Tubby protein homolog (Tub) in Rattus norvegicus [O88808]

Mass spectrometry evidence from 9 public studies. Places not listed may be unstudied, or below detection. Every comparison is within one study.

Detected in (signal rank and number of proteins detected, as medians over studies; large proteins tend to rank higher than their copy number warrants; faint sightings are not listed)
  cultured neuronal cells — rank 1500 of 6300 (1 study)
  PC12 cells — rank 1500 of 2900 (2 studies, 830 to 2100)
  medial prefrontal cortex — rank 2600 of 4500 (1 study)
  hippocampus — rank 3500 of 8000 (3 studies, 3100 to 3800)
  frontal cortex — rank 3200 of 6700 (1 study)
  neurointermediate lobe of pituitary — rank 4000 of 6800 (1 study)
  INS-1E cells — rank 7000 of 10000 (1 study)